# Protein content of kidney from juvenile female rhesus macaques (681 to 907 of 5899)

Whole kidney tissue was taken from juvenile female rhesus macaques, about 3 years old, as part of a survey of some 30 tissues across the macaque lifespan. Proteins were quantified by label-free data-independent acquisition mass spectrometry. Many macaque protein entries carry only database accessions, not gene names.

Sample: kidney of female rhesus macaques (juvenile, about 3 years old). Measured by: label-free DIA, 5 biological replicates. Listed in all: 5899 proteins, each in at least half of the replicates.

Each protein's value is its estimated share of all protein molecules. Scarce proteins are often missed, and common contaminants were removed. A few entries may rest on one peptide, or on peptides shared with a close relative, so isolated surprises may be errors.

Alpha-2-macroglobulin (A2M): 0.017%; Vitamin D-binding protein (GC): 0.017%; Dehydrogenase/reductase SDR family member 1 (DHRS1): 0.017%; A0A1D5QYM6: 0.017%; A0A1D5QS47: 0.017%; Filamin B (FLNB): 0.017%; V-type proton ATPase subunit D (ATP6V1D): 0.017%; F7EU16: 0.017%; A0A1D5QWN7: 0.017%; F7FFN3: 0.017%; Interleukin enhancer-binding factor 2 (ILF2): 0.017%; Stomatin (EGK_07364): 0.017%; Glutathione S-transferase (GSTM2): 0.017%; 60S acidic ribosomal protein P0 (GCN1): 0.017%; ATP-dependent RNA helicase A (DHX9): 0.017%; A0A1D5Q4Y0: 0.017%; Dihydrolipoamide acetyltransferase component of pyruvate dehydrogenase complex (DBT): 0.017%; Isoleucine--tRNA ligase, mitochondrial (IARS2): 0.017%; V-type proton ATPase subunit G (ATP6V1G1): 0.017%; A0A1D5R7T7: 0.017%; A0A1D5QTZ3: 0.017%; Adenine phosphoribosyltransferase (EGK_13111): 0.017%; I2CTI4: 0.017%; F6VS17: 0.016%; T-complex protein 1 subunit eta (CCT7): 0.016%; NADP-dependent oxidoreductase domain-containing protein (LOC711440): 0.016%.
Heterogeneous nuclear ribonucleoprotein D-like (HNRNPDL): 0.016%; NADH dehydrogenase [ubiquinone] flavoprotein 2, mitochondrial (NDUFV2): 0.016%; Oxaloacetate tautomerase FAHD1, mitochondrial (FAHD1): 0.016%; Inorganic pyrophosphatase (PPA1): 0.016%; Methylmalonyl-CoA mutase, mitochondrial (MMUT): 0.016%; Leukotriene A(4) hydrolase (EGK_04078): 0.016%; Mitochondrial dicarboxylate carrier (SLC25A10): 0.016%; Caldesmon (EGK_14156): 0.016%; Mitochondrial import inner membrane translocase subunit (BTK): 0.016%; NADH-ubiquinone oxidoreductase chain 5 (ND5): 0.016%; Ig-like domain-containing protein (EGK_11172): 0.016%; NADH dehydrogenase [ubiquinone] 1 beta subcomplex subunit 8, mitochondrial (NDUFB8): 0.016%; Isobutyryl-CoA dehydrogenase, mitochondrial (EGK_07119): 0.016%; Protein phosphatase 2 scaffold subunit Aalpha (PPP2R1A): 0.016%; A0A1D5QWD2: 0.016%; Mitochondrial proton/calcium exchanger protein (LETM1): 0.016%; F7C0H2: 0.016%; S-phase kinase-associated protein 1 (A0A1D5R1M9): 0.016%; Glycine N-acyltransferase-like protein (LOC701547): 0.016%; Guanidino acid hydrolase, mitochondrial (EGK_17174): 0.016%; 3-hydroxyisobutyryl-CoA hydrolase (HIBCH): 0.016%; Calpain-2 catalytic subunit (CAPN2): 0.016%; A0A1D5Q361: 0.016%; Activator of 90 kDa heat shock protein ATPase homolog 1 (AHSA1): 0.016%; F7HCD8: 0.016%; Proteasome subunit alpha type (PSMA4): 0.015%.
Ankyrin 2 (ANK2): 0.015%; Heteroous nuclear ribonucleoprotein A1 (HNRNPA1): 0.015%; Dolichyl-diphosphooligosaccharide--protein glycosyltransferase 48 kDa subunit (DDOST): 0.015%; A0A1D5Q150: 0.015%; A0A1D5QL29: 0.015%; Lactase/phlorizin hydrolase (LCT): 0.015%; Kynurenine/alpha-aminoadipate aminotransferase, mitochondrial (EGK_16235): 0.015%; F7HUG3: 0.015%; CDGSH iron-sulfur domain-containing protein 1 (UBE2D1): 0.015%; A0A1D5Q4K0: 0.015%; Ras-related protein Rab-7a (RAB7A): 0.015%; UTP--glucose-1-phosphate uridylyltransferase (UGP2): 0.015%; Alpha-1-acid glycoprotein (ORM1): 0.015%; Isocitrate dehydrogenase [NAD] subunit, mitochondrial (IDH3G): 0.015%; Prenylcysteine oxidase 1 (PCYOX1): 0.015%; A0A1D5QS02: 0.015%; Alanine--glyoxylate aminotransferase (AGXT): 0.015%; V-type proton ATPase subunit C (ATP6V1C1): 0.015%; DNA-directed RNA polymerase II subunit RPB3 (POLR2C): 0.015%; DDAH family member 2, ADMA-independent (DDAH2): 0.015%; A0A1D5QB83: 0.015%; ATP-dependent RNA helicase (DDX1): 0.015%; A0A1D5RHF5: 0.015%; Small ribosomal subunit protein uS9 (RPS16): 0.015%; Prolargin (PRELP): 0.015%; F6X8A9: 0.015%.
F6SCE9: 0.015%; Guided entry of tail-anchored proteins factor 3, ATPase (GET3): 0.015%; F7FVR3: 0.015%; Serine/threonine-protein phosphatase (PPP1CA): 0.014%; A0A1D5RIK8: 0.014%; Xylulose kinase (EGK_11791): 0.014%; A0A1D5Q732: 0.014%; Acid ceramidase (ASAH1): 0.014%; Activated RNA polymerase II transcriptional coactivator p15 (SUB1): 0.014%; LIM and SH3 domain protein 1 (LASP1): 0.014%; Vacuolar protein sorting-associated protein 35 (VPS35): 0.014%; A0A1D5Q442: 0.014%, detected in 3 of 5; 28S ribosomal protein S36, mitochondrial (MRPS36): 0.014%; Kinesin family member 21B (KIF21B): 0.014%; DENN domain containing 5B (DENND5B): 0.014%; A0A1D5QW22: 0.014%; Carboxylic ester hydrolase (EGK_12872): 0.014%; A0A1D5QP73: 0.014%; F7GXQ7: 0.014%; small monomeric GTPase (RAB2A): 0.014%; Adipose specific 2 (C10orf116): 0.014%; BBSome complex member BBS4 (BBS4): 0.014%; MACRO domain-containing protein 1 (MACROD1): 0.014%; Large ribosomal subunit protein P1 (RPLP1): 0.014%; RB1-inducible coiled-coil protein 1 (RB1CC1): 0.014%; Src substrate cortactin (CTTN): 0.014%.
Plasminogen (PLG): 0.014%; Rho-related GTP-binding protein RhoC (RHOC): 0.014%; A0A1D5Q182: 0.013%; Fibrillarin like 1 (FBLL1): 0.013%; Peroxisomal membrane protein 2 (PXMP2): 0.013%; 2-oxoglutarate dehydrogenase-like, mitochondrial (OGDHL): 0.013%; Far upstream element-binding protein 2 (KHSRP): 0.013%; Nucleoside diphosphate kinase (NME3): 0.013%; Probable D-lactate dehydrogenase, mitochondrial (LDHD): 0.013%; Mitochondrial enolase superfamily member 1 (ENOSF1): 0.013%; A0A1D5QMG1: 0.013%; Cullin associated and neddylation dissociated 1 (CAND1): 0.013%; UBA domain-containing protein (EGK_00246): 0.013%; Carbonic anhydrase (EGK_08613): 0.013%; A0A1D5RJF7: 0.013%; Glycerol-3-phosphate dehydrogenase [NAD(+)] (GPD1L): 0.013%; I2CUK8: 0.013%; T-complex protein 1 subunit beta (CCT2): 0.013%; Catenin delta 1 (CTNND1): 0.013%; Hemopexin (HPX): 0.013%; Clathrin heavy chain (CLTCL1): 0.013%; Heterogeneous nuclear ribonucleoprotein H3 isoform a (HNRNPH3): 0.013%; NADH dehydrogenase [ubiquinone] 1 beta subcomplex subunit 7 (NDUFB7): 0.013%; Guanidinoacetate N-methyltransferase (GAMT): 0.013%; Flavin-containing monooxygenase (FMO4): 0.013%; Large ribosomal subunit protein eL30 (RPL30): 0.013%.
F7F0H8: 0.013%; Acylamino-acid-releasing enzyme (APEH): 0.013%; Staphylococcal nuclease domain-containing protein (SND1): 0.013%; Heterogeneous nuclear ribonucleoprotein G isoform 1 (RBMX): 0.013%; Aldo-keto reductase family 1 member B10 (AKR1B10): 0.013%; A0A1D5Q585: 0.013%; ELAV-like protein (ELAVL1): 0.013%; GMP reductase (GMPR2): 0.013%; A0A1D5QCX5: 0.013%; Pyridoxal phosphate homeostasis protein (PROSC): 0.013%; Carboxypeptidase Q (CPQ): 0.013%; Actin-depolymerizing factor (EGK_02692): 0.013%; Sulfotransferase (LOC114669765): 0.013%; A0A1D5RL49: 0.013%; Biglycan (BGN): 0.013%; Nascent polypeptide associated complex subunit alpha (NACA): 0.012%; Phosphopentomutase (EGK_15643): 0.012%; Tensin 1 (TNS1): 0.012%; Elongation factor Ts, mitochondrial (TSFM): 0.012%; Acyl-CoA synthetase short-chain family member 3, mitochondrial (ACSS3): 0.012%; A0A1D5QNU8: 0.012%; Adenosine kinase (ADK): 0.012%; Glutathione S-transferase LANCL1 (LANCL1): 0.012%; Glutathione S-transferase (GSTA3): 0.012%; Superoxide dismutase [Cu-Zn] (SOD3): 0.012%; Epidermal growth factor receptor kinase substrate 8-like protein 2 (EPS8L2): 0.012%.
Low molecular weight phosphotyrosine protein phosphatase (EGK_05014): 0.012%; Glucosidase 2 subunit beta (PRKCSH): 0.012%; Prostaglandin E synthase 3 (PTGES3): 0.012%; A0A1D5R8D1: 0.012%; Endoribonuclease LACTB2 (LACTB2): 0.012%; Choline/ethanolaminephosphotransferase 1 (CEPT1): 0.012%; F6TSQ5: 0.012%; Protein disulfide-isomerase (EGK_14307): 0.012%; Complement component C9 (C9): 0.012%; Peptidyl-prolyl cis-trans isomerase (EGK_14448): 0.012%; Lysosome-associated membrane glycoprotein 2 (EGK_20887): 0.012%; Aminopeptidase (NPEPPS): 0.012%; La ribonucleoprotein (SSB): 0.012%; NADH dehydrogenase [ubiquinone] 1 beta subcomplex subunit 3 (NDUFB3): 0.012%; Ras GTPase-activating-like protein IQGAP2 (IQGAP2): 0.012%; hexokinase (EGK_19775): 0.012%; A0A1D5REY6: 0.012%; Nuclear transport factor 2 (NUTF2): 0.012%; Tetratricopeptide repeat protein 36 (EGK_06958): 0.012%; A0A1D5Q656: 0.012%; Protein amnionless (AMN): 0.012%; H9EV60: 0.012%; Dynein light chain roadblock (DYNLRB1): 0.012%; F6T0E0: 0.012%; BRCA1 associated ATM activator 1 (BRAT1): 0.012%; D-2-hydroxyglutarate dehydrogenase, mitochondrial (D2HGDH): 0.012%.
RNA-binding protein FUS (TRIM72): 0.012%; 14-3-3 protein gamma (YWHAG): 0.012%; Plectin (PLEC): 0.011%; Eukaryotic translation initiation factor 4H (EIF4H): 0.011%; Ras-related protein Rab (RAB32): 0.011%; Protein S100-A10 (S100A10): 0.011%; T-complex protein 1 subunit epsilon (CCT5): 0.011%; F7DHU9: 0.011%; Peroxisomal bifunctional enzyme (EGK_11823): 0.011%; ARF like GTPase 3 (ARL3): 0.011%; Histone H2A (H2AC21): 0.011%; Bifunctional purine biosynthesis protein ATIC (ATIC): 0.011%; A0A1D5QU34: 0.011%; A0A1D5Q6M3: 0.011%; Thiol methyltransferase 1A (TMT1A): 0.011%; F6S4I0: 0.011%; Prostaglandin reductase 2 (PTGR2): 0.011%; 2-oxoisovalerate dehydrogenase subunit alpha (ERICH4): 0.011%; PDZ and LIM domain 5 (PDLIM5): 0.011%; F7EHJ7: 0.011%; Very-long-chain enoyl-CoA reductase (TECR): 0.011%; Enoyl-CoA hydratase domain-containing protein 3, mitochondrial (EGK_19449): 0.011%; Small nuclear ribonucleoprotein-associated protein (SNRPB): 0.011%; Guanine nucleotide-binding protein G(I)/G(S)/G(T) subunit beta-1 (GNB1): 0.011%; Beta-2-glycoprotein 1 (APOH): 0.011%; F6WPP9: 0.011%.
Histone H2A (H2AC20): 0.011%; A0A1D5QFC8: 0.011%; A0A1D5Q1T0: 0.011%; Aldo-keto reductase family 1 member C8 (LOC722485): 0.011%; F7FKY6: 0.011%; Small nuclear ribonucleoprotein Sm D2 (SNRPD2): 0.011%; F7G304: 0.011%; Aldehyde dehydrogenase (ALDH3A1): 0.011%; Beta-2-microglobulin (B2M): 0.011%; Ras-related protein Rab-21 (RAB21): 0.011%; Protein S100 (S100A11): 0.011%; Cysteine-rich protein 2 (CRIP2): 0.011%; F7GF13: 0.011%; Small ribosomal subunit protein eS19 (RPS19): 0.011%; Coatomer subunit alpha (COPA): 0.011%; N-acyl-aromatic-L-amino acid amidohydrolase (ACY3): 0.011%; T-complex protein 1 subunit delta (CCT4): 0.011%; L-2-hydroxyglutarate dehydrogenase, mitochondrial (L2HGDH): 0.011%; A0A1D5QAA8: 0.011%.